NEIL3, Endonuclease 8-like 3 in Homo sapiens [Q8TAT5]

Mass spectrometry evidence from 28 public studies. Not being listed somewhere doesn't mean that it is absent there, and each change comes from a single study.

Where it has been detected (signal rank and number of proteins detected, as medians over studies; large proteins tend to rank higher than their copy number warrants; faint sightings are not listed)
- hCMEC/D3 cells: no. 670 of 3200 (1 study)
- MelJuSo cells: no. 2600 of 6700 (1 study)
- Jurkat cells: no. 4200 of 7700 (1 study)
- T-ALL cells: no. 4200 of 7500 (1 study)
- D283 Med cells: no. 4900 of 9600 (1 study)
- LNCaP cells: no. 4900 of 8800 (1 study)
- BE(2)-C cells: no. 4500 of 7400 (1 study)
- Mast97 cells: no. 5800 of 8700 (1 study)
- lymphoma cell lines: no. 6200 of 9100 (1 study)

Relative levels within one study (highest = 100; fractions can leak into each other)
- HCC1937 cells 100, HCC1954 cells 80, LCC2 cells 62, HCC1187 cells 58, down to BT-549 cells 40
- SUM149PT cells 100, HCC38 cells 99, CAL-51 cells 97, BT-20 cells 93, down to HCC1419 cells 38
- HPB-ALL cells 100, MOLT-17 cells 70, CCRF-CEM cells 68, COG-LL-317 cells 67, down to SUP-B15 cells 11

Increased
- 8 uM Bortezomib (4 h) vs untreated, senescent cells [human IMR90 lung fibroblasts]: quantified only in Senescent + Bortezomib (n=4)
- day 1 vs day 0 of neuronal differentiation [H9 human embryonic stem cells differentiating into induced neurons by NGN2 induction]: 1.7× (n=2)
- day 2 vs day 0 of neuronal differentiation [H9 human embryonic stem cells differentiating into induced neurons by NGN2 induction]: 1.9× (n=2)
- compound T (48 h) vs DMSO [human LNCaP cells]: 9.4× (n=3)
- compound T (48 h) vs DMSO [human NCI-H660 cells]: 3.5× (n=3)

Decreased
- 5 µM FRB44 vs untreated [patient-derived GNS166 glioma stem cells cultured as adherent neural stem cell cultures]: quantified only in Control (n=4)
- 5 µM FRB56 vs untreated [patient-derived GNS166 glioma stem cells cultured as adherent neural stem cell cultures]: quantified only in Control (n=4)
- ferric ammonium citrate vs vehicle [human HEK-293 cells]: 1.6× (n=3)
- venetoclax-azacitidine resistant subline vs parental [human HL-60 acute myeloid leukemia cells]: 1.7× (n=4)
- serum starvation (0.01% FBS, 1 day) vs complete medium [proliferative early-passage human IMR90 lung fibroblasts]: quantified only in untreated (n=3)
- hydrogen peroxide (2 h, lysed 24 h later) vs untreated [proliferative early-passage human IMR90 lung fibroblasts]: quantified only in untreated (n=3)
- replicative senescence vs proliferative [human IMR90 lung fibroblasts]: quantified only in Proliferative (n=4)
- replicative senescence vs proliferative, both treated with 8 uM Bortezomib for 4 h [human IMR90 lung fibroblasts]: 1.9× (n=4)
- day 8 vs day 0 of neuronal differentiation [H9 human embryonic stem cells differentiating into induced neurons by NGN2 induction]: 1.6× (n=2)
- day 10 vs day 0 of neuronal differentiation [H9 human embryonic stem cells differentiating into induced neurons by NGN2 induction]: 1.8× (n=2)
- day 12 vs day 0 of neuronal differentiation [H9 human embryonic stem cells differentiating into induced neurons by NGN2 induction]: 1.6× (n=2)
- WEHI-092 (6 h) vs DMSO [human MDA-MB-231 breast cancer cells]: 1.9× (n=5)
- IFN-γ (24 h) vs no IFN-γ, both with negative control siRNA [human NCI-H1944 lung adenocarcinoma cells]: 1.3× (n=3)
- IFN-γ (48 h) vs no IFN-γ, both with negative control siRNA [human NCI-H1944 lung adenocarcinoma cells]: 1.7× (n=3)
- IFN-γ (48 h) vs no IFN-γ, both with PTP4A1 siRNA [human NCI-H1944 lung adenocarcinoma cells]: 2× (n=3)
- 5 uM brequinar (24 h) vs DMSO [human PaTu-8988T pancreatic cancer cells]: 1.5× (n=3)
- ZNF217 knockout vs wild type [human RC-K8 lymphoma cell clones]: 1.4× (n=4)

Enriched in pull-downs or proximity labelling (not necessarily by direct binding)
- nucleosome pull-down vs empty beads [streptavidin-bead pull-downs from human HEK293T cell lysate]: quantified only in nucleosome (n=3)
- TurboID-TRIM52 pull-down vs TurboID-EGFP pull-down, both with epoxomicin [streptavidin pull-downs of biotinylated proteins from human RKO cells expressing TurboID-TRIM52 vs streptavidin pull-downs of biotinylated proteins from human RKO cells expressing TurboID-EGFP]: 37× (n=3)

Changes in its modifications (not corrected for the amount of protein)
- S450 phosphorylation (Q8TAT5): Salmonella infection for 2 h vs 30 min [human HCT116 cells]: 1.9× lower (n=3)
- S450 phosphorylation (Q8TAT5): activation for 18 h vs unstimulated [human Jurkat T cells]: 2.9× lower (n=3)
- S450 phosphorylation (Q8TAT5): DYRK1B-SFB overexpression (doxycycline, 36 h) vs DYRK1B control line [human RPE1 epithelial cells]: 1.9× lower (n=2)
- S461 phosphorylation (Q8TAT5): HBSS starvation (1 h) vs fed DMEM [human A549 cells]: 1.6× lower (n=6)
- S461 phosphorylation (Q8TAT5): 30 min anti-IgM stimulation vs unstimulated, both with DMSO solvent [human BL-2 Burkitt lymphoma cells]: 2.1× lower (n=2)
- S461 phosphorylation (Q8TAT5): copanlisib plus subasumstat (24 h) vs vehicle control (24 h) [human pancreatic ductal adenocarcinoma cells]: 2.3× lower (n=3)